# FA 22:6

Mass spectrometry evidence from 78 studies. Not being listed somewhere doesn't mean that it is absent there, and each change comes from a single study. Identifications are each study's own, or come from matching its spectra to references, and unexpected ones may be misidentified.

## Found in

- blood plasma (Homo sapiens) [13 studies]
- liver (Mus musculus) [8 studies]
- blood serum (Homo sapiens) [6 studies]
- blood plasma (Rattus norvegicus) [4 studies]
- blood serum (Mus musculus) [3 studies]
- blood plasma (Mus musculus) [3 studies]
- urine (Homo sapiens) [2 studies]
- blood (Homo sapiens) [2 studies]
- heart (Mus musculus) [2 studies]
- ear skin (Mus musculus) [2 studies]
- feces (Mus musculus) [2 studies]
- skeletal muscle (Mus musculus) [2 studies]
- small intestine (Mus musculus) [2 studies]
- white adipose tissue (Mus musculus) [2 studies]
- fruit (Eriobotrya japonica) [1 study]
- whole body (Haemonchus contortus) [1 study]
- kidney (Homo sapiens) [1 study]
- melanoma cells (Homo sapiens) [1 study]
- fibroblasts (Homo sapiens) [1 study]
- liver (Homo sapiens) [1 study]
- HT-29 cells (Homo sapiens) [1 study]
- jejunum lumen (Homo sapiens) [1 study]
- hepatocytes (Homo sapiens) [1 study]
- intestinal lumen (Homo sapiens) [1 study]
- stool (Homo sapiens) [1 study]
- left ventricle (Homo sapiens) [1 study]
- feces (Homo sapiens) [1 study]
- cerebrospinal fluid (Homo sapiens) [1 study]
- umbilical cord blood plasma (Homo sapiens) [1 study]
- HCT116 spheroids (Homo sapiens) [1 study]
- HT-29 spheroids (Homo sapiens) [1 study]
- MIA PaCa-2 cells (Homo sapiens) [1 study]
- mammary epithelial stem-like cells (Homo sapiens) [1 study]
- temporal cortex (Brodmann area 38) (Homo sapiens) [1 study]
- Hep3B cells (Homo sapiens) [1 study]
- HT-1080 cells (Homo sapiens) [1 study]
- MDS-L cells (Homo sapiens) [1 study]
- liver (Macaca fascicularis) [1 study]
- blood serum (Macaca fascicularis) [1 study]
- hepatic portal vein serum (Macaca fascicularis) [1 study]
- brain (Mesocricetus auratus) [1 study]
- adrenal gland (Mus musculus) [1 study]
- brain (Mus musculus) [1 study]
- brown adipose tissue (Mus musculus) [1 study]
- eye (Mus musculus) [1 study]
- kidney (Mus musculus) [1 study]
- testis (Mus musculus) [1 study]
- gastric corpus (Mus musculus) [1 study]
- epididymal adipose tissue (Mus musculus) [1 study]
- cerebral cortex (Mus musculus) [1 study]
- bone marrow-derived macrophages (Mus musculus) [1 study]
- small intestine contents (Mus musculus) [1 study]
- lung airways (Mus musculus) [1 study]
- hippocampus (Mus musculus) [1 study]
- hypothalamus (Mus musculus) [1 study]
- medulla (Mus musculus) [1 study]
- midbrain (Mus musculus) [1 study]
- olfactory bulb (Mus musculus) [1 study]
- pons (Mus musculus) [1 study]
- thalamus (Mus musculus) [1 study]
- basal ganglia (Mus musculus) [1 study]
- lung (Mus musculus) [1 study]
- lung (Mus musculus with Mycobacterium tuberculosis) [1 study]
- heart ventricle (Mus musculus) [1 study]
- liver tumor (Mus musculus) [1 study]
- extensor digitorum longus muscle (Mus musculus) [1 study]
- soleus muscle (Mus musculus) [1 study]
- cerebrum (Mus musculus) [1 study]
- CD8+ T cells (Mus musculus) [1 study]
- spleen (Myotis lucifugus) [1 study]
- spleen (Myotis lucifugus with Pseudogymnoascus destructans) [1 study]
- white adipose tissue (Myotis lucifugus) [1 study]
- blood serum (Rattus norvegicus) [1 study]
- hippocampus (Rattus norvegicus) [1 study]
- gastrocnemius muscle (Rattus norvegicus) [1 study]
- kidney (Rattus norvegicus) [1 study]
- liver (Rattus norvegicus) [1 study]
- brown adipose tissue (Rattus norvegicus) [1 study]
- white adipose tissue (Rattus norvegicus) [1 study]
- optic chiasm (Xenopus laevis) [1 study]
- optic tectum (Xenopus laevis) [1 study]

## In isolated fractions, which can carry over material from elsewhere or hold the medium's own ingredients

- gastric corpus, isolated glands (Mus musculus) [1 study]
- heart, mitochondria (Mus musculus) [1 study]
- skeletal muscle, mitochondria (Mus musculus) [1 study]
- kidney cortex, mitochondria (Rattus norvegicus) [1 study]

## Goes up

- streptozotocin-induced diabetes (16 weeks) vs non-diabetic vehicle, in blood plasma of adult male FVB/NJ mice: 1.9× (n=6)
- ad libitum vs isocaloric feeding, both non-cachectic C26, in serum of adult male CD2F1 mice bearing C26 colon carcinoma tumors: 1.7× (n=10)
- TLR3 ligand (24 h) vs untreated, in bone marrow-derived macrophages differentiated in culture from C57BL/6J mice: 1.7× (n=4)
- TLR3 ligand vs untreated, in bone marrow-derived macrophages from C57BL/6J mice, wild-type: 1.9× (n=4)
- TLR4 ligand vs untreated, in bone marrow-derived macrophages from C57BL/6J mice, wild-type: 2.1× (n=4)
- TLR4 ligand plus interferon-gamma vs untreated, in bone marrow-derived macrophages from C57BL/6J mice, wild-type: 1.7× (n=4)
- Pgd knockout vs Pgd flox/flox control, in activated splenic CD8+ T cells from mice, cultured 24 h with anti-CD3, anti-CD28 and IL-2: 1.9× (n=3)
- Spade vs wild type at 10 weeks, in ear skin of mice at 10 weeks of age: 4.5× (n=3)
- cardiomyocyte-specific Pla2g6 knockout vs wild type, both after transverse aortic constriction, in hearts of adult male C57BL/6J mice: 1.9× (n=5)
- acute 5% CCl4 vs olive oil control, in liver of adult male mice: 1.6× (n=6)

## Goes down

- dnPI3K transgene (homozygous) vs non-transgenic, males, in atria of approximately 20-week-old male FVB/N mice: 1.8× (n=7)
- after meal vs before meal, control low-fat diet, in blood plasma of rats fed a low-fat control diet: 2.1× (n=10)
- high-fat diet vs low-fat control diet, before meal, in blood plasma of rats fed a high-fat diet vs blood plasma of rats fed a low-fat control diet: 1.6× (n=10)
- low-fiber purified diet vs chow, both with anti-PD-1, in serum of female C57BL/6J mice bearing subcutaneous tumors: 2.4× (n=8)
- TLR2 ligand (48 h) vs untreated, in bone marrow-derived macrophages from male C57BL/6J mice: 2× (n=4)
- TLR7 ligand (48 h) vs untreated, in bone marrow-derived macrophages from male C57BL/6J mice: 1.8× (n=4)
- TLR9 ligand (48 h) vs untreated, in bone marrow-derived macrophages from male C57BL/6J mice: 1.9× (n=4)
- TLR4 ligand (48 h) vs no ligand, both preloaded with acetylated LDL, in bone marrow-derived macrophages from male C57BL/6J mice: 1.8× (n=4)
- TLR2 ligand (48 h) vs untreated, TRIF knockout, in bone marrow-derived macrophages from C57BL/6J mice: 1.8× (n=4)
- TLR4 ligand (48 h) vs untreated, TRIF knockout, in bone marrow-derived macrophages from C57BL/6J mice: 1.6× (n=3)
- high-cellulose purified diet with 8% inulin vs low-fiber purified diet, both with anti-PD-1, in feces of female C57BL/6J mice bearing subcutaneous tumors: 2× (n=6)
- transverse aortic constriction vs sham, in Pla2g6 wild-type mice, in hearts of adult male C57BL/6J mice: 2× (n=4)
- oleic acid (24 h) vs basal medium, in wild-type PNPLA3 cells, in human Hep3B cells expressing wild-type PNPLA3: 2.1× (n=12)
- dnPI3K transgene (heterozygous) vs non-transgenic, males, in ventricles of approximately 20-week-old male FVB/N mice: 1.7× (n=10)